**Proteins in the detergent-soluble fraction of human lung tissue without interstitial lung disease (rows 1–227 of 2278)**

Lung tissue from people without interstitial lung disease was pulverized and lysed in a sodium deoxycholate buffer. The supernatant left after centrifugation, holding the soluble cellular and extracellular proteins, was digested and analysed by label-free mass spectrometry. Intensity-based absolute quantification (iBAQ) approximates the molar amount of each protein.

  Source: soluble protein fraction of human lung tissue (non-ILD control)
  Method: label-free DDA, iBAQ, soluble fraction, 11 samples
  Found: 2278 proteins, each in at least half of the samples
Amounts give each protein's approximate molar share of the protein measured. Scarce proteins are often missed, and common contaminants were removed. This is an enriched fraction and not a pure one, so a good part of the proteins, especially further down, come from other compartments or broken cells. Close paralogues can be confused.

Hemoglobin subunit beta (HBB): 19%; Hemoglobin subunit alpha (HBA1): 11%; Protein S100-A6 (S100A6): 3.4%, usual location: nucleus and cytoplasm; Histone H4 (H4C1): 2.5%, usual location: nucleus and chromosome; Vimentin (VIM): 2.1%, usual location: cytoplasm and cytoskeleton; Annexin A2 (ANXA2): 1.9%, usual location: secreted and extracellular space; Histone H3.3 (H3-3A): 1.7%, usual location: nucleus and chromosome; Hemoglobin subunit delta (HBD): 1.2%; Protein S100-A8 (S100A8): 1.1%, usual location: secreted and cytoplasm; Carbonic anhydrase 1 (CA1): 1.1%, usual location: cytoplasm; All-trans-retinol dehydrogenase [NAD(+)] ADH1B (ADH1B): 0.86%, usual location: cytoplasm; Ubiquitin-ribosomal protein eL40 fusion protein (UBA52): 0.84%, usual location: cytoplasm and nucleus; Glutathione S-transferase P (GSTP1): 0.8%, usual location: cytoplasm and mitochondrion; Peroxiredoxin-2 (PRDX2): 0.68%, usual location: cytoplasm; Annexin A5 (ANXA5): 0.61%; Glyceraldehyde-3-phosphate dehydrogenase (GAPDH): 0.52%, usual location: cytoplasm and cytosol; Caveolin-1 (CAV1): 0.51%, usual location: Golgi and cell membrane; Serotransferrin (TF): 0.51%, usual location: secreted; Alpha-1-antitrypsin (SERPINA1): 0.5%, usual location: secreted and endoplasmic reticulum; 14-3-3 protein zeta/delta (YWHAZ): 0.48%, usual location: cytoplasm and melanosome; Protein S100-A4 (S100A4): 0.47%, usual location: secreted and nucleus; Alpha-1-acid glycoprotein 1 (ORM1): 0.45%, usual location: secreted; Protein S100-A10 (S100A10): 0.45%; Apolipoprotein A-I (APOA1): 0.44%, usual location: secreted; Lumican (LUM): 0.43%, usual location: secreted and extracellular space.
Profilin-1 (PFN1): 0.4%, usual location: cytoplasm and cytoskeleton; Peroxiredoxin-6 (PRDX6): 0.4%, usual location: cytoplasm and lysosome; Annexin A1 (ANXA1): 0.39%, usual location: nucleus and cytoplasm; Prelamin-A/C (LMNA): 0.39%, usual location: nucleus and nucleoplasm; Protein S100-A11 (S100A11): 0.38%, usual location: cytoplasm and nucleus; Cathepsin D (CTSD): 0.38%, usual location: lysosome and melanosome; Peroxiredoxin-1 (PRDX1): 0.36%, usual location: cytoplasm and melanosome; Peptidyl-prolyl cis-trans isomerase A (PPIA): 0.36%, usual location: cytoplasm and secreted; Elongation factor 1-alpha 1 (EEF1A1): 0.35%, usual location: cytoplasm and nucleus; Transgelin (TAGLN): 0.34%, usual location: cytoplasm; Rho GDP-dissociation inhibitor 1 (ARHGDIA): 0.32%, usual location: cytoplasm; Protein S100-A9 (S100A9): 0.32%, usual location: secreted and cytoplasm; 14-3-3 protein epsilon (YWHAE): 0.31%, usual location: nucleus and cytoplasm; Transgelin-2 (TAGLN2): 0.27%; Amine oxidase [copper-containing] 3 (AOC3): 0.27%, usual location: cell membrane; Alpha-enolase (ENO1): 0.27%, usual location: cytoplasm and cell membrane; Decorin (DCN): 0.27%, usual location: secreted and extracellular space; Carbonic anhydrase 2 (CA2): 0.25%, usual location: cytoplasm and cell membrane; Calmodulin-3 (CALM3): 0.25%, usual location: cytoplasm and cytoskeleton; Immunoglobulin kappa constant (IGKC): 0.25%, usual location: secreted and cell membrane; L-lactate dehydrogenase A chain (LDHA): 0.24%, usual location: cytoplasm; Pulmonary surfactant-associated protein B (SFTPB): 0.24%, usual location: secreted and extracellular space; Immunoglobulin heavy constant gamma 2 (IGHG2): 0.24%, usual location: secreted and cell membrane; Filamin-A (FLNA): 0.23%, usual location: cytoplasm and cell cortex; Plastin-2 (LCP1): 0.23%, usual location: cytoplasm and cytoskeleton.
Phosphoglycerate kinase 1 (PGK1): 0.23%, usual location: cytoplasm and cytosol; Tryptase alpha/beta-1 (TPSAB1): 0.23%, usual location: secreted; Immunoglobulin gamma-1 heavy chain (IGG1): 0.23%, usual location: secreted and cell membrane; L-lactate dehydrogenase B chain (LDHB): 0.22%, usual location: cytoplasm and mitochondrion; Peptidyl-prolyl cis-trans isomerase B (PPIB): 0.22%, usual location: virion and endoplasmic reticulum; Aldehyde dehydrogenase, mitochondrial (ALDH2): 0.22%, usual location: mitochondrion; Protein disulfide-isomerase (P4HB): 0.21%, usual location: endoplasmic reticulum and melanosome; Proteasome activator complex subunit 2 (PSME2): 0.21%; Aldehyde dehydrogenase 1A1 (ALDH1A1): 0.2%, usual location: cytoplasm and cytosol; Transketolase (TKT): 0.2%; Endoplasmin (HSP90B1): 0.2%, usual location: endoplasmic reticulum and sarcoplasmic reticulum lumen; Serum amyloid P-component (APCS): 0.2%, usual location: secreted; Parathymosin (PTMS): 0.2%; CD9 antigen (CD9): 0.2%, usual location: cell membrane and membrane; Pulmonary surfactant-associated protein A2 (SFTPA2): 0.2%, usual location: secreted and extracellular space; Catalase (CAT): 0.2%, usual location: peroxisome; Calreticulin (CALR): 0.2%, usual location: endoplasmic reticulum and cytoplasm; Myosin-9 (MYH9): 0.2%, usual location: cytoplasm and cytoskeleton; Moesin (MSN): 0.2%, usual location: cell membrane and cytoplasm; EH domain-containing protein 2 (EHD2): 0.2%, usual location: cell membrane and membrane; Napsin-A (NAPSA): 0.19%, usual location: secreted; Hemopexin (HPX): 0.19%, usual location: secreted; Tropomyosin alpha-4 chain (TPM4): 0.19%, usual location: cytoplasm and cytoskeleton; ATP synthase F(1) complex subunit beta, mitochondrial (ATP5F1B): 0.19%, usual location: mitochondrion; Fructose-bisphosphate aldolase A (ALDOA): 0.19%, usual location: cytoplasm and myofibril.
Annexin A6 (ANXA6): 0.19%, usual location: cytoplasm and melanosome; Transaldolase (TALDO1): 0.18%, usual location: nucleus and cytoplasm; Collagen alpha-1(VI) chain (COL6A1): 0.18%, usual location: secreted and extracellular space; Methanethiol oxidase (SELENBP1): 0.18%, usual location: nucleus and cytoplasm; Vinculin (VCL): 0.18%, usual location: cell membrane and cell junction; Collagen alpha-3(VI) chain (COL6A3): 0.18%, usual location: secreted and extracellular space; ADP-ribosylation factor 1 (ARF1): 0.18%, usual location: Golgi and synapse; Tropomyosin alpha-3 chain (TPM3): 0.17%, usual location: cytoplasm and cytoskeleton; Pyruvate kinase PKM (PKM): 0.17%, usual location: cytoplasm and nucleus; Annexin A3 (ANXA3): 0.17%; Annexin A4 (ANXA4): 0.17%, usual location: zymogen granule membrane; Rho GDP-dissociation inhibitor 2 (ARHGDIB): 0.17%, usual location: cytoplasm and cytosol; Acid ceramidase (ASAH1): 0.16%, usual location: lysosome and secreted; Collagen alpha-2(VI) chain (COL6A2): 0.16%, usual location: secreted and extracellular space; Immunoglobulin heavy constant alpha 1 (IGHA1): 0.16%, usual location: secreted and cell membrane; 14-3-3 protein beta/alpha (YWHAB): 0.16%, usual location: cytoplasm and melanosome; Fibrinogen gamma chain (FGG): 0.16%, usual location: secreted; Fibrinogen beta chain (FGB): 0.16%, usual location: secreted; Alpha-1-antichymotrypsin (SERPINA3): 0.15%, usual location: secreted; Caveolae-associated protein 1 (CAVIN1): 0.15%, usual location: membrane and caveola; Biglycan (BGN): 0.15%, usual location: secreted and extracellular space; Proteasome activator complex subunit 1 (PSME1): 0.15%; Protein-glutamine gamma-glutamyltransferase 2 (TGM2): 0.15%, usual location: cytoplasm and cytosol; Chloride intracellular channel protein 1 (CLIC1): 0.15%, usual location: nucleus and cytoplasm; Endoplasmic reticulum chaperone BiP (HSPA5): 0.15%, usual location: endoplasmic reticulum and melanosome.
Haptoglobin (HP): 0.15%, usual location: secreted; Malate dehydrogenase, mitochondrial (MDH2): 0.14%, usual location: mitochondrion; Phosphoglycerate mutase 1 (PGAM1): 0.14%; Prothymosin alpha (PTMA): 0.14%, usual location: nucleus; Coactosin-like protein (COTL1): 0.13%, usual location: cytoplasm and cytoskeleton; GTP-binding nuclear protein Ran (RAN): 0.13%, usual location: nucleus and cytoplasm; Receptor expression-enhancing protein 5 (REEP5): 0.13%, usual location: endoplasmic reticulum and sarcoplasmic reticulum membrane; Leukotriene A-4 hydrolase (LTA4H): 0.13%, usual location: cytoplasm; Tropomyosin alpha-1 chain (TPM1): 0.13%, usual location: cytoplasm and cytoskeleton; Synaptic vesicle membrane protein VAT-1 homolog (VAT1): 0.13%, usual location: cytoplasm and mitochondrion; Triosephosphate isomerase (TPI1): 0.13%, usual location: cytoplasm; Liver carboxylesterase 1 (CES1): 0.13%, usual location: endoplasmic reticulum and cytoplasm; Alcohol dehydrogenase class-3 (ADH5): 0.12%, usual location: cytoplasm; 14-3-3 protein theta (YWHAQ): 0.12%, usual location: cytoplasm; F-actin-capping protein subunit beta (CAPZB): 0.12%, usual location: cytoplasm and cytoskeleton; HLA class II histocompatibility antigen, DR alpha chain (HLA-DRA): 0.12%, usual location: cell membrane and endoplasmic reticulum; Heat shock protein HSP 90-alpha (HSP90AA1): 0.12%, usual location: nucleus and cytoplasm; Calpain small subunit 1 (CAPNS1): 0.12%, usual location: cytoplasm and cell membrane; Prolargin (PRELP): 0.12%, usual location: secreted and extracellular space; Alpha-actinin-4 (ACTN4): 0.11%, usual location: nucleus and cytoplasm; Protein disulfide-isomerase A3 (PDIA3): 0.11%, usual location: endoplasmic reticulum and melanosome; NADH-cytochrome b5 reductase 3 (CYB5R3): 0.11%, usual location: endoplasmic reticulum and mitochondrion; Heat shock protein HSP 90-beta (HSP90AB1): 0.11%, usual location: cytoplasm and melanosome; Glutathione S-transferase omega-1 (GSTO1): 0.11%, usual location: cytoplasm and cytosol; Calnexin (CANX): 0.11%, usual location: endoplasmic reticulum and mitochondrion.
BTB/POZ domain-containing protein KCTD12 (KCTD12): 0.11%, usual location: presynaptic cell membrane and postsynaptic cell membrane; Thioredoxin (TXN): 0.11%, usual location: nucleus and cytoplasm; Actin-related protein 2 (ACTR2): 0.11%, usual location: cytoplasm and cytoskeleton; Epoxide hydrolase 1 (EPHX1): 0.11%, usual location: microsome membrane and endoplasmic reticulum; Cytochrome b5 (CYB5A): 0.1%, usual location: endoplasmic reticulum and microsome membrane; Myosin light polypeptide 6 (MYL6): 0.1%; Fatty acid-binding protein 5 (FABP5): 0.1%, usual location: cytoplasm and nucleus; Microfibril-associated glycoprotein 4 (MFAP4): 0.1%, usual location: secreted and extracellular space; CD59 glycoprotein (CD59): 0.1%, usual location: cell membrane and secreted; Destrin (DSTN): 0.1%; Alpha-2-macroglobulin (A2M): 0.1%, usual location: secreted; Ribonuclease inhibitor (RNH1): 0.1%, usual location: cytoplasm and nucleus; Protein disulfide-isomerase A6 (PDIA6): 0.099%, usual location: endoplasmic reticulum and cell membrane; Actin-related protein 3 (ACTR3): 0.098%, usual location: cytoplasm and cytoskeleton; Heat shock cognate 71 kDa protein (HSPA8): 0.098%, usual location: cytoplasm and melanosome; Tryptophan--tRNA ligase, cytoplasmic (WARS1): 0.097%, usual location: cytoplasm; WD repeat-containing protein 1 (WDR1): 0.096%, usual location: cytoplasm and cytoskeleton; Flavin reductase (NADPH) (BLVRB): 0.096%, usual location: cytoplasm; Thioredoxin-dependent peroxide reductase, mitochondrial (PRDX3): 0.095%, usual location: mitochondrion and cytoplasm; Malate dehydrogenase, cytoplasmic (MDH1): 0.094%, usual location: cytoplasm and cytosol; Macrophage migration inhibitory factor (MIF): 0.094%, usual location: secreted and cytoplasm; Cysteine and glycine-rich protein 1 (CSRP1): 0.093%, usual location: nucleus; Fatty acid-binding protein, adipocyte (FABP4): 0.093%, usual location: cytoplasm and nucleus; Fructose-1,6-bisphosphatase 1 (FBP1): 0.092%; Cofilin-1 (CFL1): 0.092%, usual location: nucleus and cytoplasm.
Transforming protein RhoA (RHOA): 0.091%, usual location: cell membrane and cytoplasm; Band 3 anion transport protein (SLC4A1): 0.091%, usual location: cell membrane and basolateral cell membrane; Spectrin alpha chain, non-erythrocytic 1 (SPTAN1): 0.091%, usual location: cytoplasm and cytoskeleton; Alpha-1-acid glycoprotein 2 (ORM2): 0.089%, usual location: secreted; Lactoylglutathione lyase (GLO1): 0.088%; Tubulin beta chain (TUBB): 0.087%, usual location: cytoplasm and cytoskeleton; Desmin (DES): 0.086%, usual location: cytoplasm and myofibril; Elongation factor 2 (EEF2): 0.086%, usual location: cytoplasm and nucleus; Complement C3 (C3): 0.085%, usual location: secreted and cell surface; Parkinson disease protein 7 (PARK7): 0.084%, usual location: cell membrane and cytoplasm; Galectin-3 (LGALS3): 0.084%, usual location: cytoplasm and nucleus; Macrophage-capping protein (CAPG): 0.084%, usual location: nucleus and cytoplasm; 14-3-3 protein sigma (SFN): 0.083%, usual location: cytoplasm and nucleus; Ferritin light chain (FTL): 0.083%, usual location: cytoplasmic vesicle and autophagosome; PRA1 family protein 3 (ARL6IP5): 0.083%, usual location: endoplasmic reticulum and cell membrane; Lactotransferrin (LTF): 0.082%, usual location: secreted and cytoplasmic granule; Cytochrome c (CYCS): 0.082%, usual location: mitochondrion; Myosin-11 (MYH11): 0.081%, usual location: melanosome; Phosphatidylethanolamine-binding protein 1 (PEBP1): 0.081%, usual location: cytoplasm; Small ribosomal subunit protein uS3 (RPS3): 0.081%, usual location: cytoplasm and nucleus; Solute carrier family 25 member 3 (SLC25A3): 0.08%, usual location: mitochondrion; Arachidonate 5-lipoxygenase-activating protein (ALOX5AP): 0.08%, usual location: nucleus and endoplasmic reticulum; Alpha-actinin-1 (ACTN1): 0.079%, usual location: cytoplasm and cytoskeleton; Actin-related protein 2/3 complex subunit 2 (ARPC2): 0.079%, usual location: cytoplasm and cytoskeleton; Adenylyl cyclase-associated protein 1 (CAP1): 0.077%, usual location: cell membrane.
Neutrophil gelatinase-associated lipocalin (LCN2): 0.077%, usual location: secreted and cytoplasmic granule lumen; Prosaposin (PSAP): 0.076%, usual location: lysosome and secreted; Transitional endoplasmic reticulum ATPase (VCP): 0.076%, usual location: cytoplasm and cytosol; Dihydropyrimidinase-related protein 2 (DPYSL2): 0.076%, usual location: cytoplasm and cytosol; Heat shock protein beta-1 (HSPB1): 0.076%, usual location: cytoplasm and nucleus; Heterogeneous nuclear ribonucleoproteins C1/C2 (HNRNPC): 0.076%, usual location: nucleus; Ras-related protein Rab-7a (RAB7A): 0.075%, usual location: cytoplasmic vesicle and phagosome membrane; Apolipoprotein C-I (APOC1): 0.075%, usual location: secreted; NPC intracellular cholesterol transporter 2 (NPC2): 0.073%, usual location: secreted and endoplasmic reticulum; Cytochrome c oxidase subunit 2 (MT-CO2): 0.073%, usual location: mitochondrion; Keratin, type I cytoskeletal 18 (KRT18): 0.072%, usual location: nucleus and cytoplasm; Integrin beta-1 (ITGB1): 0.072%, usual location: cell membrane and cell projection; Rab GDP dissociation inhibitor beta (GDI2): 0.071%, usual location: cytoplasm and membrane; Peroxiredoxin-5, mitochondrial (PRDX5): 0.071%, usual location: mitochondrion and cytoplasm; 14-3-3 protein eta (YWHAH): 0.071%; Spectrin beta chain, non-erythrocytic 1 (SPTBN1): 0.071%, usual location: cytoplasm and cytoskeleton; Clathrin heavy chain 1 (CLTC): 0.07%, usual location: cytoplasmic vesicle membrane and membrane; Proteolipid protein 2 (PLP2): 0.069%, usual location: membrane; Vesicle-associated membrane protein 3 (VAMP3): 0.069%, usual location: early endosome membrane and recycling endosome membrane; Thiol S-methyltransferase TMT1A (TMT1A): 0.068%, usual location: lipid droplet and endoplasmic reticulum; High mobility group protein B1 (HMGB1): 0.068%, usual location: nucleus and chromosome; Advanced glycosylation end product-specific receptor (AGER): 0.068%, usual location: cell membrane and cell projection; Large ribosomal subunit protein P2 (RPLP2): 0.068%; Heterogeneous nuclear ribonucleoprotein K (HNRNPK): 0.068%, usual location: cytoplasm and nucleus; Actin-related protein 2/3 complex subunit 4 (ARPC4): 0.067%, usual location: cytoplasm and cytoskeleton.
Basal cell adhesion molecule (BCAM): 0.067%, usual location: cell membrane; ATP synthase F(0) complex subunit k, mitochondrial (ATP5MK): 0.066%, usual location: mitochondrion; Vitamin D-binding protein (GC): 0.066%, usual location: secreted; ATP synthase F(0) complex subunit f, mitochondrial (ATP5MF): 0.066%, usual location: mitochondrion; ADP-ribosylation factor 4 (ARF4): 0.065%, usual location: Golgi and membrane; 6-phosphogluconate dehydrogenase, decarboxylating (PGD): 0.065%, usual location: cytoplasm; Ras-related protein Rab-6A (RAB6A): 0.065%, usual location: Golgi and cytoplasmic vesicle; Superoxide dismutase [Mn], mitochondrial (SOD2): 0.064%, usual location: mitochondrion; Translationally-controlled tumor protein (TPT1): 0.064%, usual location: cytoplasm; Guanine nucleotide-binding protein G(I)/G(S)/G(O) subunit gamma-12 (GNG12): 0.064%, usual location: cell membrane; Ubiquitin-conjugating enzyme E2 N (UBE2N): 0.064%, usual location: nucleus and cytoplasm; Cell division control protein 42 homolog (CDC42): 0.063%, usual location: cell membrane and cytoplasm; Stomatin (STOM): 0.063%, usual location: cell membrane and cytoplasm; Small ribosomal subunit protein uS2 (RPSA): 0.063%, usual location: cell membrane and cytoplasm; Citrate synthase, mitochondrial (CS): 0.063%, usual location: mitochondrion; Caveolae-associated protein 2 (CAVIN2): 0.063%, usual location: cytoplasm and cytosol; Talin-1 (TLN1): 0.063%, usual location: cell projection and ruffle membrane; Glucosidase 2 subunit beta (PRKCSH): 0.063%, usual location: endoplasmic reticulum; Lysozyme C (LYZ): 0.063%, usual location: secreted; Pro-cathepsin H (CTSH): 0.063%, usual location: lysosome; Poly(rC)-binding protein 1 (PCBP1): 0.062%, usual location: nucleus and cytoplasm; 14-3-3 protein gamma (YWHAG): 0.061%, usual location: cytoplasm and cytosol; Creatine kinase B-type (CKB): 0.061%, usual location: cytoplasm and cytosol; Neutrophil elastase (ELANE): 0.061%, usual location: cytoplasmic vesicle and phagosome; Collagen alpha-1(III) chain (COL3A1): 0.061%, usual location: secreted and extracellular space.
Non-selective voltage-gated ion channel VDAC2 (VDAC2): 0.06%, usual location: mitochondrion and membrane; Spliceosome RNA helicase DDX39B (DDX39B): 0.059%, usual location: nucleus and cytoplasm.

Hemoglobin chains lead the list, and carbonic anhydrase 1 from red blood cells is also high, because lung tissue holds much blood. Plasma proteins such as serotransferrin, alpha-1-antitrypsin and apolipoprotein A-I are also prominent. S100 proteins, annexins, vimentin and glycolytic enzymes make up much of the cellular content.